== Spore versus vegetative cell proteome of Clostridioides difficile 630 (rows 1–252 of 505) ==

Clostridioides difficile, formerly Peptoclostridium or Clostridium difficile, is an anaerobic gut pathogen. It survives outside the host as dormant, highly resistant endospores, which germinate in the gut to start infection. Here unlabelled spores of strain 630 were each mixed with vegetative cells grown on 15N-labelled medium, so that proteins could be quantified in spores relative to the heavy vegetative reference in the same run.

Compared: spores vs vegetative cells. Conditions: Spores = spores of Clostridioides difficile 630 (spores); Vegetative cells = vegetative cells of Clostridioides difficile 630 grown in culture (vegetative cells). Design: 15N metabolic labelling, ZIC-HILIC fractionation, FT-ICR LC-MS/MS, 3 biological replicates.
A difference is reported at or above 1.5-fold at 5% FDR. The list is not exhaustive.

Of 814 proteins compared, 270 were higher and 235 lower in “Spores” than in “Vegetative cells”.

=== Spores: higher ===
Gene name,Protein id,Protein name,Factor
CD630_26871,F3Y5V5,Uncharacterized protein,850×
sspB,Q17ZZ3,"Small, acid-soluble spore protein beta",760×
CD630_15810,Q186D6,Uncharacterized protein,680×
spoVT,Q180Z9,Stage V sporulation protein T,640×
CD630_23750,Q185P6,DUF1540 domain-containing protein,610×
CD630_18800,Q187J3,Cupin type-2 domain-containing protein,550×
CD630_17890,Q187A0,Membrane protein,530×
cotCB,Q189E4,"Spore-coat protein, manganese catalase",440×
CD630_14860,Q18C05,Lipoprotein,390×
CD630_23990,Q181Y3,Spore coat protein,390×
sleC,Q188Z5,Spore cortex-lytic enzyme pre-pro-form,390×
cotE,Q18BV5,Peroxiredoxin,350×
CD630_35800,Q181I4,DUF3298 domain-containing protein,350×
A0A160YHI7,A0A160YHI7,,320×
A0A160WC02,A0A160WC02,,320×
sspA,Q183C2,"Small, acid-soluble spore protein alpha",320×
CD630_15951,F3Y633,Ferredoxin,310×
CD630_02140,Q18CV1,Uncharacterized protein,300×
rbr1,Q183T4,Rubrerythrin,300×
CD630_36200,Q181M3,YmaF family,290×
cotD,Q181Y5,"Spore coat protein, manganese catalase",280×
CD630_05960,Q189D6,Spore coat associated protein JA (CotJA),270×
CD630_25990,Q182T9,Transcriptional regulator,270×
azoR,Q18C63,FMN dependent NADH:quinone oxidoreductase,260×
CD630_35220,Q181C2,Transmembrane protein,260×
gpr,Q182F6,Germination protease,240×
cotF,Q189E5,Spore coat peptide assembly protein CotF,240×
CdeC,Q18AS2,Exosporium cysteine rich protein,230×
CD630_30320,Q184M0,Aminotransferase,230×
CD630_35570,Q181F9,Peptidase,220×
cspBA,Q185B9,Subtilisin-like serine germination related protease,220×
spoIVA,Q182W3,Stage IV sporulation protein A,220×
CD630_05430,Q188Y8,Copper amine oxidase domain-containing protein,220×
cotA,Q186G8,Spore coat protein CotA,210×
CD630_24310,Q182B6,Nitrite/sulphite reductase,210×
CD630_34570,Q180V4,Uncharacterized protein,190×
CD630_14630,Q18BY4,Uncharacterized protein,190×
cotB,Q18C29,Spore coat protein CotB,190×
CD630_30070,Q184J8,SH3 type 3 domain-containing protein,190×
spoVAD,Q189X1,Stage V sporulation protein AD,180×
CD630_36130,Q181L4,Staygreen protein domain-containing protein,180×
pcp,Q186N3,Pyrrolidone-carboxylate peptidase,170×
CD630_12980,Q18BG1,Sporulation protein,170×
CD630_16780,Q186N4,Membrane protein,160×
CD630_11330,Q18AZ2,Uncharacterized protein,160×
CD630_21120,Q185Q3,Uncharacterized protein,150×
CD630_28640,Q183V0,Hydrolase,150×
uppS1,Q183J8,Undecaprenyl pyrophosphate synthetase,130×
sodA,Q186I6,Superoxide dismutase,130×
CD630_10631,Q18AR2,Transmembrane protein,130×
CD630_14300,Q18BV2,Delta-lactam-biosynthetic de-N-acteylase,130×
CD630_07280,Q189S5,CO-methylating acetyl-CoA synthase,120×
CD630_22660,Q185D9,"Oxidoreductase, FAD dependent",120×
CD630_03040,Q18D46,Putative glutamine amidotransferase domain-containing protein,120×
spoVAC,Q189X2,Stage V sporulation protein AC,120×
CD630_13190,Q18BI3,Polysaccharide deacetylase,120×
A0A160W2G9,A0A160W2G9,,110×
CD630_21670,Q185V6,Acyl transferase/acyl hydrolase/lysophospholipase,110×
CD630_31350,Q184X4,Fructose-1-6-bisphosphate aldolase,110×
CD630_26360,Q182X1,Membrane protein,100×
splB,Q18D17,"Spore photoproduct (Thymine dimer) lyase,radical S-adenosylmethionine superfamily",100×
spoVFB,Q184F7,Dipicolinate synthase subunit B,100×
CD630_32580,Q180A2,Iron hydrogenase,100×
CD630_02130,Q18CV2,Spore coat protein,98×
asnB,Q188I0,asparagine synthase (glutamine-hydrolyzing),96×
CD630_16220,Q186H8,Peptidase propeptide and ypeb domain protein,96×
CD630_17070,Q186R3,"C4-dicarboxylate anaerobic carrier,DcuC family",96×
CD630_36520,Q181Q6,"Peptidase, M1 family",94×
CD630_07230,Q189R5,Dihydrolipoyl dehydrogenase,88×
CD630_13570,Q18BM5,Peptidyl-prolyl isomerase,82×
nanA,Q185B3,N-acetylneuraminate lyase,79×
ermB,Q187X3,rRNA adenine N-6-methyltransferase,76×
metF,Q189R6,Methylenetetrahydrofolate reductase,73×
tepA,Q18BJ0,Protein export-enhancing factor,64×
CD630_28650,Q183U9,Bacterioferritin,62×
sigG,Q182X5,RNA polymerase sigma factor,59×
ftsH,Q189M8,ATP-dependent zinc metalloprotease FtsH,57×
dacF,Q18BF4,serine-type D-Ala-D-Ala carboxypeptidase,53×
CD630_26330,Q182W7,Fes-containing cyanobacterial-specific oxidoreductase,52×
cspA,Q18A83,Cold shock protein,49×
CD630_07250,Q189S1,"Bifunctional carbon monoxide dehydrogenase/acetyl-CoA synthase, subunit delta",49×
spoVD,Q182Z0,Stage V sporulation protein D (Sporulation-specific penicillin-binding protein),49×
vexP3,Q187I7,"ABC-type transport system, permease Tn1549-like,CTn5-Orf35",48×
CD630_24870,Q182H4,"PTS system, fructose-like IIB component",45×
trxA2,Q185M8,Thioredoxin,44×
CD630_28680,Q183V4,Oxidoreductase,42×
CD630_24880,Q182H5,"PTS system, fructose-like IIA component",42×
cooS1,Q189R4,Carbon monoxide dehydrogenase,41×
CD630_24860,Q182H2,"PTS system, fructose-like IIC component",38×
rbsB,Q18D38,"ABC-type transport system, ribose-specific extracellular solute-binding protein",38×
atpK,Q184E9,V-type ATP synthase subunit K,35×
CD630_30890,Q184S5,"PTS system, glucose-like IIBC component",35×
CD630_17880,Q186Z7,Membrane protein,34×
fchA,Q189R9,"Methenyltetrahydrofolate cyclohydrolase (5,10-methenyltetrahydrofolate 5-hydrolase)",32×
CD630_34060,Q180Q4,"Iron-only hydrogenase,electron-transferring subunit HymB-like",30×
A0A160VXD2,A0A160VXD2,,29×
CD630_28410,Q183S9,Amidohydrolase,28×
CD630_26600,Q182Z3,"Peptidase, M16 family",25×
CD630_15680,Q186C3,Spermatogenesis-associated protein 20-like TRX domain-containing protein,25×
A0A161KDF0,A0A161KDF0,,25×
CD630_25030,Q182I9,P-type Ca(2+) transporter,24×
rnr,Q185A2,Ribonuclease R,24×
CD630_23730,Q185P3,CstA-like carbon starvation protein,23×
CD630_26610,Q182Z5,"Peptidase, M16 family",22×
CD630_25400,Q182M6,Coenzyme A disulfide reductase,21×
CD630_25150,Q182K1,Aminotransferase,21×
tcdA,Q189K5,Toxin A,20×
trxB3,Q185M7,Thioredoxin reductase,20×
CD630_07240,Q189S2,"Bifunctional carbon monoxide dehydrogenase/acetyl-CoA synthase,nickel-inserting subunit",19×
CD630_19720,Q187T4,"Peptidase, M20A family",19×
A0A161KJI3,A0A161KJI3,,18×
CD630_00650,Q18CF0,NADP-dependent deshydrogenase,18×
spoIIAB,Q189W4,Anti-sigma F factor,17×
cotJB2,Q181Y6,Spore coat peptide assembly protein CotJB 2,16×
gapN,Q189C4,Glyceraldehyde-3-phosphate dehydrogenase (NADP(+)) (GADPH),15×
trxB2,Q185Q5,Thioredoxin reductase,15×
CD630_21520,Q185U0,"Glutamyl-aminopeptidase, M42 family",15×
murG,Q182Y6,UDP-N-acetylglucosamine--N-acetylmuramyl-(pentapeptide) pyrophosphoryl-undecaprenol N-acetylglucosamine transferase,14×
mtlF,Q185K6,Mannitol-specific phosphotransferase enzyme IIA component,14×
trxB,Q186P9,Thioredoxin-disulfide reductase,14×
CD630_16940,Q186Q1,Uncharacterized protein,12×
ansB,Q182K2,asparaginase,12×
gcvPB,Q186L4,Probable glycine dehydrogenase (decarboxylating) subunit 2,12×
CD630_07610,Q189V7,ATP-dependent RNA helicase CshA,12×
mtlD,Q185K5,Mannitol-1-phosphate 5-dehydrogenase,11×
CD630_07170,Q189R3,"Bifunctional carbon monoxide dehydrogenase/acetyl-CoA synthase, accessory protein",11×

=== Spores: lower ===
Symbol,Accession,Protein,Factor
argB,Q188A2,Acetylglutamate kinase,180×
CD630_02410,Q18CY3,phosphoserine phosphatase,160×
CD630_05920,Q189E0,Uncharacterized protein,150×
eutM,Q187N0,Bacterial microcompartment shell protein EutM,91×
argG,Q186Z6,Argininosuccinate synthase,81×
argF,Q187Z7,Ornithine carbamoyltransferase,69×
eutL,Q187M5,Ethanolamine carboxysome structural protein,59×
argM,Q187Z9,Acetylornithine aminotransferase,54×
CD630_07500,Q189U7,"ABC-type transport system, aminoacid-family extracellular solute-binding protein",48×
cat1,Q185L6,Succinyl-CoA:coenzyme A transferase,48×
sucD,Q185L7,Succinate-semialdehyde dehydrogenase (NAD(P)+),46×
argC,Q188A0,N-acetyl-gamma-glutamyl-phosphate reductase,43×
CD630_31050,Q184U3,Iron-containing alcohol dehydrogenase,39×
eutQ,Q187N7,Acetate kinase EutQ,37×
CD630_07520,Q189V0,"ABC-type transport system, aminoacid-family ATP-binding protein",37×
feoB1,Q18BZ8,Ferrous iron transport protein B,34×
pxpA,Q18BQ3,5-oxoprolinase subunit A,31×
CD630_18950,Q187K4,Membrane protein,26×
spoVG,Q181B5,Putative septation protein SpoVG,24×
uxaA,Q183W0,D-galactate dehydratase/Altronate hydrolase,24×
CD630_22110,Q186A1,"ABC-type transport system, multidrug-family ATP-binding/permease",24×
lytC_6,A0A069AIN2,"N-acetylmuramoyl-L-alanine amidase,autolysin",22×
etfA1,Q188I8,Alpha-subunit of electron transfer flavoprotein,20×
eutC,Q187M6,Ethanolamine ammonia-lyase small subunit,20×
bglA4,Q184V1,"6-phospho-beta-glucosidase, bglA4",20×
CD630_07510,Q189U6,"ABC-type transport system, aminoacid-family permease",19×
pduL,Q187N2,Phosphate propanoyltransferase,19×
abfD,Q185L4,Gamma-aminobutyrate metabolism dehydratase/isomerase [includes: 4-hydroxybutyryl-coa dehydratase vinylacetyl-coa-delta-isomerase],19×
CD630_04220,Q188L3,"Conjugative transposon protein Tn1549-like, CTn2-Orf17",17×
plfB,Q189V5,Formate acetyltransferase,17×
glgC,Q18A75,Glucose-1-phosphate adenylyltransferase,16×
CD630_17180,X1W3M5,Hydantoinase,16×
eutE,Q187M7,Ethanolamine acetaldehyde oxydoreductase,15×
argH,Q182I5,Argininosuccinate lyase,15×
CD630_17170,Q186S6,DUF917 domain-containing protein,14×
CD630_16370,Q186J2,P-type Ca(2+) transporter,14×
cwp19,Q183K2,Cell surface protein cwp19,14×
dapA1,Q184J1,Dihydrodipicolinate synthase 1,14×
eutB,Q187M3,Ethanolamine ammonia-lyase large subunit,14×
cwpV,Q188W0,Hemagglutinin/adhesin cwpV,13×
hcp,Q185V5,Hydroxylamine reductase,12×
CD630_17970,Q187A7,Coenzyme A disulfide reductase (CoA-disulfide reductase) (CoADR),12×
CD630_25090,Q182J3,"Glycoside hydrolase, family 4",11×
slpA,Q183M8,Precursor of the S-layer proteins,11×
CD630_36680,Q181S0,"Transcriptional regulator, TPR family",10×
etfB3,Q18AQ6,Electron transfer flavoprotein small subunit,10×
etfA3,Q18AQ5,Electron transfer flavoprotein subunit alpha,10×
CD630_28430,Q183S7,Zinc-binding dehydrogenase,9.8×
hadI,Q188I2,Activator of 2-hydroxyisocaproyl-CoA dehydratase,9.6×
CD630_08070,Q18A06,Uncharacterized protein,9.6×
CD630_30990,Q184T6,Peptidase M20 domain-containing protein 2,9.5×
etfB1,Q188I4,Electron transfer flavoprotein small subunit,9.2×
CD630_16930,Q186Q2,Dinitrogenase iron-molybdenum cofactor,9×
CD630_32370,Q17ZY4,Proline racemase,8.9×
iscS2,Q18BE4,Cysteine desulfurase IscS,8.9×
A0A160WTA8,A0A160WTA8,,8.8×
CD630_24060,Q181Z0,Lipoprotein,8.6×
glgD,Q18A80,Glycogen biosynthesis protein,8.4×
adhE1,Q184F6,Aldehyde-alcohol dehydrogenase,8.1×
CD630_13860,Q18BQ8,Allophanate hydrolase subunit 1,7.8×
minD,Q18B12,Septum site-determining protein MinD,7.7×
CD630_08930,Q18A87,Iron-dependent hydrogenase,7.4×
CD630_17960,Q187A4,Nitrite and sulfite reductase subunit,7×
icd,Q18A33,Isocitrate dehydrogenase NAD-dependent,7×
A0A160X2K6,A0A160X2K6,,6.9×
CD630_23820,Q181W7,Pyridoxal phosphate-dependent transferase,6.9×
CD630_23440,Q185L8,Membrane protein,6.8×
A0A160Y9C3,A0A160Y9C3,,6.6×
hadB,Q188I1,Subunit of oxygen-sensitive 2-hydroxyisocaproyl-CoA dehydratase B,6.6×
CD630_12800,Q18BE3,"Fe-s iron-sulfur cluster assembly protein, nifu family",6.5×
hadC,Q188I6,Subunit of oxygen-sensitive 2-hydroxyisocaproyl-CoA dehydratase C,6.4×
CD630_09420,Q184B7,Phage protein,6.3×
CD630_30060,Q184J7,Alcohol dehydrogenase,6.3×
CD630_36640,Q181R8,Aminotransferase,6.3×
A0A160XZM2,A0A160XZM2,,6.1×
metK,Q18CL7,S-adenosylmethionine synthase,5.7×
CD630_09960,Q18AJ7,SpoOJ/ParA/ParB/repB family protein,5.7×
CD630_13560,Q18BL8,CBS domain-containing protein,5.6×
prdC,Q17ZZ2,Electron transfer protein,5.5×
CD630_26270,Q182W2,UPF0237 protein CD630_26270,5.5×
CD630_12640,Q18BC7,Uncharacterized protein,5.5×
CD630_07060,Q189Q2,4fe-4s binding domain protein,5.4×
lysA,Q188C1,Diaminopimelate decarboxylase,5.4×
aspB1,Q18C58,Glutamate synthase,5.2×
pgi,Q180C9,Glucose-6-phosphate isomerase,5.2×
A0A160X1U5,A0A160X1U5,,5.1×
proC,Q18C14,Pyrroline-5-carboxylate reductase,5.1×
cooS,Q18CR1,Carbon monoxide dehydrogenase,4.8×
tpi,Q181T6,Triosephosphate isomerase,4.8×
CD630_11250,Q18AY4,Nitroreductase-family protein,4.7×
hom1,Q18B25,Homoserine dehydrogenase,4.7×
CD630_08090,Q18A04,DUF4116 domain-containing protein,4.6×
CD630_05450,Q188Y7,Lipoprotein,4.5×
4hbD,Q185L3,4-hydroxybutyrate dehydrogenase (4-hydroxybutanoate:NAD+ oxidoreductase),4.5×
fusA1,Q18CA6,Elongation factor G (EF-G),4.5×
crt2,Q18AQ8,short-chain-enoyl-CoA hydratase,4.5×
CD630_05940,Q189D8,Phosphoadenosine phosphosulphate reductase domain-containing protein,4.4×
CD630_26260,Q182V9,UPF0210 protein CD630_26260,4.4×
A0A160WZR3,A0A160WZR3,,4.4×
glmS,Q18CK9,Glutamine--fructose-6-phosphate aminotransferase [isomerizing],4.2×
CD630_14170,Q18BT6,ATP-binding protein,4.2×
CD630_22100,Q185Z8,"ABC-type transport system, multidrug-family ATP-binding/permease",4.2×
aspC,Q18CJ7,Aminotransferase,4.2×
cat2,Q185L2,4-hydroxybutyrate CoA transferase,4.1×
CD630_19700,Q187T1,"Enzyme, cyclase family",4.1×
A0A160Y8H4,A0A160Y8H4,,4.1×
cysK,Q186F0,Cysteine synthase,4.1×
A0A160WPA6,A0A160WPA6,,4.1×
CD630_09940,Q18AJ4,Serine-pyruvate aminotransferase,4.1×
luxS,Q181K1,S-ribosylhomocysteine lyase,4×
cggR,Q181U1,"Transcriptional regulator, SorC family",4×
CD630_24050,Q181Z1,"Transcriptional regulator, MarR family",4×
pycA,Q18CA4,Pyruvate carboxylase,4×
metN,Q18C09,Methionine import ATP-binding protein MetN,4×
CD630_05590,Q189A5,"Transcriptional regulator, ArsR family",4×
CD630_35250,Q181C3,"ABC-type transport system, iron-family extracellular solute-binding protein",4×
pgk,Q181T8,Phosphoglycerate kinase,4×
dltA,Q183T6,D-alanine--D-alanyl carrier protein ligase,3.9×
asd,Q17ZW9,Aspartate-semialdehyde dehydrogenase,3.9×
CD630_14940,Q18C15,"Transcriptional regulator, HTH-type",3.9×
murB,Q180P9,UDP-N-acetylenolpyruvoylglucosamine reductase,3.9×
CD630_08280,Q18A21,Oxidative stress glutamate synthase,3.9×
CD630_10850,Q18AT7,Membrane protein,3.9×
asnA,Q183C9,Aspartate--ammonia ligase,3.8×
coaX,Q181F7,Type III pantothenate kinase,3.7×
groES,Q18CT6,Co-chaperonin GroES,3.7×

The proteins enriched in spores include the expected dormancy and germination machinery. These include the small acid-soluble proteins SspA and SspB, the coat proteins CotCB, CotD, CotE, CotF and CotJA, the exosporium protein CdeC, and the germination enzymes SleC and Gpr. Vegetative cells instead carry much more arginine biosynthesis enzymes (ArgB, ArgC, ArgF, ArgG, ArgM) and ethanolamine-utilization microcompartment proteins (EutM, EutL, EutQ, EutC); for proteins found mainly in one state, the very large folds are limited by detection and are only approximate.